CHLRE_07g357850v5 (Large ribosomal subunit protein eL22) in Chlamydomonas reinhardtii

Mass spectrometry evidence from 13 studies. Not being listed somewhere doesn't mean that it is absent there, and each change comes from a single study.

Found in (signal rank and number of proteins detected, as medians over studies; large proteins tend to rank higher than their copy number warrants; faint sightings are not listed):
- cultured cells  #180 of 2600 (11 studies, middle half 170 to 280)

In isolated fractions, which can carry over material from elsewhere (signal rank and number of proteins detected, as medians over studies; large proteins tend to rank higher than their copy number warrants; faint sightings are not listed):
- cultured cells, thylakoids  #280 of 2200 (1 study)
- cultured cells, membranes  #370 of 1800 (1 study)

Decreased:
- Chlamydomonas reinhardtii CC-4349 cells grown photoautotrophically; very low CO2 (24 h) vs high CO2, in wild type: 1.8-fold (n=6)